## ZNF845 – Zinc finger protein 845 in Homo sapiens

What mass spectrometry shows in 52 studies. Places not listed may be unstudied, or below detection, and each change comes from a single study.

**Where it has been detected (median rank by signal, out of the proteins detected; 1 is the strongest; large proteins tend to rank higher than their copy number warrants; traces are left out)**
- SEM cells	#400 of 8100 (1 study)
- adrenal gland	#2400 of 6300 (1 study)
- luminal progenitor cells	#2300 of 5800 (1 study)
- Merkel cell carcinoma xenograft tumor (Homo sapiens with Mus musculus)	#3800 of 11000 (1 study)
- SW620 cells	#3200 of 7900 (1 study)
- iPSC-derived retinal pigment epithelium	#3900 of 7600 (1 study)
- HK-2 cells (Homo sapiens with Severe acute respiratory syndrome coronavirus 2)	#3000 of 4300 (1 study)
- Panc 10.05 cells	#3500 of 5500 (1 study)
- K562 cells	#4200 of 7500 (4 studies, 2900 to 5600)
- HEK293 cells	#4300 of 7600 (2 studies, 3300 to 5300)
- T-ALL cells	#4300 of 7500 (1 study)
- SH-SY5Y cells	#4900 of 9400 (2 studies, 4200 to 5600)
- HaCaT cells	#4300 of 6600 (1 study)
- hESC-derived organoids	#4500 of 7200 (1 study)
- embryoid bodies	#5300 of 9500 (1 study)
- A2780 cells	#4700 of 7300 (1 study)
- HT-29 cells	#4700 of 7500 (1 study)
- HaCaT cells (Homo sapiens with Human alphaherpesvirus 1)	#4500 of 6600 (1 study)
- TIG-3 cells	#4500 of 6700 (1 study)
- induced pluripotent stem cells	#5200 of 8800 (2 studies, 4800 to 5600)
- HCT116 cells	#5100 of 8300 (2 studies, 3900 to 6200)
- NALM-6 cells	#5100 of 8100 (1 study)
- CD34+ hematopoietic stem/progenitor cells	#4800 of 7000 (1 study)
- ovarian tumor	#5000 of 7300 (1 study)
- MEL202 R625G-DEG cells	#5300 of 7900 (1 study)
- LS180 cells	#6200 of 11000 (1 study)
- H441 cells	#5200 of 7600 (1 study)
- kidney tubular epithelial cells	#5800 of 9200 (1 study)
- D283 Med cells	#6000 of 9600 (1 study)
- Huh7 cells	#5900 of 9000 (2 studies, 4500 to 7300)
- 1321N1 cells	#6700 of 11000 (1 study)
- NCI-H660 cells	#6300 of 9500 (1 study)
- PC-3 cells	#6300 of 9000 (1 study)
- MDA-MB-468 cells	#7100 of 11000 (1 study)

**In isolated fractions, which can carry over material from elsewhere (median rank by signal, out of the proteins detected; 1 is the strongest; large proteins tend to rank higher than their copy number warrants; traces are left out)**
- HEK293T cells, microsomes	#510 of 5600 (1 study)

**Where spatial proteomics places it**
- nucleus	NCI-H1975 cells, NCI-H2009 cells, Flp-In 293 cells

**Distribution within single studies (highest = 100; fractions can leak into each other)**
- MCF7 cells 100, HCC1937 cells 99, HCC70 cells 90, SK-BR-3 cells 80, down to HCC1954 cells 56
- MCF7 cells 100, BT-20 cells 64, CAL-51 cells 61, HCC1419 cells 54, down to MDA-MB-157 cells 24
- fractions of HEK293T cells: microsomes 100, SEC61b-positive ER membrane vesicles 51, whole 38

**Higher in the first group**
- covalent PIN1 inhibitor CL41 vs DMSO — cultured human cells — 1.5-fold (n=2)
- covalent PIN1 inhibitor CL71 vs DMSO — cultured human cells — 1.3-fold (n=2)
- CB039 (24 h) vs DMSO — human HCT-116 colon cancer cells — 1.7-fold (n=4)
- 50 µM mitragynine (24 h) vs DMSO vehicle — human HT-29 colorectal adenocarcinoma cells — 1.7-fold (n=5)
- day 11 of differentiation vs day 0 iPSCs — human Ff-I01 iPSCs differentiated into hepatocyte-like cells in 2D culture — 1.8-fold (n=3)

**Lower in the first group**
- EBV infection (4 days) vs uninfected — primary B cells isolated from human peripheral blood and cultured — 1.5-fold (n=3)
- EBV infection (7 days) vs uninfected — primary B cells isolated from human peripheral blood and cultured — 1.7-fold (n=3)
- EBV infection (14 days) vs uninfected — primary B cells isolated from human peripheral blood and cultured — 1.7-fold (n=3)
- EBV infection (28 days) vs uninfected — primary B cells isolated from human peripheral blood and cultured — 1.8-fold (n=3)
- FBL knockdown vs scrambled control, 96 h — cultured human cells — 1.5-fold (n=3)
- MVA infection (12 h) vs mock-infected — human HFFF-TERT telomerase-immortalised foreskin fibroblasts — 1.6-fold (n=2)
- PHD2 and GSTP1 double knockout vs control — human HT29 colorectal cancer cells — 1.9-fold (n=3)
- induced hepatocytes vs iPSCs, both control — induced hepatocytes differentiated from human iPSCs in culture vs human induced pluripotent stem cells — 3.7-fold (n=5)
- day 1 vs day 0 of neuronal differentiation — H9 human embryonic stem cells differentiating into induced neurons by NGN2 induction — 1.5-fold (n=2)
- day 2 vs day 0 of neuronal differentiation — H9 human embryonic stem cells differentiating into induced neurons by NGN2 induction — 2.2-fold (n=2)
- day 4 vs day 0 of neuronal differentiation — H9 human embryonic stem cells differentiating into induced neurons by NGN2 induction — 2.9-fold (n=2)
- day 6 vs day 0 of neuronal differentiation — H9 human embryonic stem cells differentiating into induced neurons by NGN2 induction — 3.1-fold (n=2); this study has 3 more such comparisons
- day 7 of neuronal induction vs undifferentiated iPSCs — human iPSC-derived cells carrying doxycycline-inducible NGN2, cultured feeder-free — quantified only in iPSC (n=3)
- iPSC-derived endothelial cells (day 21) vs undifferentiated iPSCs — human iPSC-derived endothelial cells vs human induced pluripotent stem cells — 4-fold (n=3)
- RMC-7977 (168 h) vs DMSO — human PANC-1 pancreatic cancer cells — 1.5-fold (n=3)
- SW620 vs SW480 cells — human SW620 colorectal adenocarcinoma cells vs human SW480 colorectal adenocarcinoma cells — 1.4-fold (n=3)

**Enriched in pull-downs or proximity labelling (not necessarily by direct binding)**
- guanidine-extracted ECM-enriched fraction vs tissue lysis buffer soluble fraction — engineered vascular tissues (fibrin-based 3D hydrogels) from primary human aortic smooth muscle cells, deglycosylated — quantified only in GuHCl ECM (n=7)
- EMC1-myc (Bpa variants) pull-down vs empty vector control — anti-myc pull-downs from human HEK293T cells — 3.4-fold (n=4)
- H3K9me3-targeted ProtA-Turbo vs IgG-targeted control — streptavidin pull-downs after antibody-targeted ProtA-Turbo biotinylation in human U937 cells — quantified only in H3K9me3 targeted (n=3)

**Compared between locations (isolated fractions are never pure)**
- microsomes vs cell lysate — human HEK293T cells expressing cleavable epitope-tagged SEC61b — 2.5-fold higher (n=3)

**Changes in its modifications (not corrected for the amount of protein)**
- S826 phosphorylation (Q96IR2): LB-100 (4 µM, 12 h) vs untreated — human SW-480 colorectal adenocarcinoma cells — 2.9-fold higher (n=4)
- T658 phosphorylation (Q96IR2): LB-100 (4 µM, 12 h) vs untreated — human SW-480 colorectal adenocarcinoma cells — 5.7-fold higher (n=4)